== Sh3rf2 E3 ubiquitin-protein ligase SH3RF2, Mus musculus [Q8BZT2] ==

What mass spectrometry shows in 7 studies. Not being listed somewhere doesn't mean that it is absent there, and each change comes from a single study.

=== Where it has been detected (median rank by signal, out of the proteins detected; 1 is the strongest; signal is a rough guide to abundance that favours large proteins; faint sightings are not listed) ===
- paw skin | rank 2100 of 6900 (2 studies, 170 to 4100)
- soleus muscle | rank 2800 of 4800 (1 study)
- striatum | rank 4200 of 8800 (1 study)

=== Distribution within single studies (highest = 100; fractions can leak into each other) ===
- paw skin 100

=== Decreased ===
- bleomycin-induced fibrosis at day 28 vs healthy day 0, in lung tissue of mice: 2.6-fold (n=4)

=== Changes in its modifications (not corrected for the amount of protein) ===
- S298 phosphorylation (Q8BZT2): compound 258 (2 h) vs vehicle (2 h), in muscle bundles of mice: 9.8-fold higher (n=5)
- S298 phosphorylation (Q8BZT2): compound 258 (30 min) vs vehicle (30 min), in muscle bundles of mice: 4.4-fold higher (n=5)
- S665 phosphorylation (Q8BZT2): TrkC D240A;D242A knock-in vs wild type, in cortex of 4-6 week-old mice: 1.4-fold lower (n=4)